**Homo sapiens A0A7I2YQP7 Uncharacterized protein**

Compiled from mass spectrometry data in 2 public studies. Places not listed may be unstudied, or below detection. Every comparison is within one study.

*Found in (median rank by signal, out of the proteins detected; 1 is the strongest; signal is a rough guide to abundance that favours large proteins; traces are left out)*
• 786-O cells — no. 340 of 1600 (1 study)
• Caki-1 cells — no. 480 of 2200 (1 study)
• ACH-3P cells — no. 1100 of 2600 (1 study)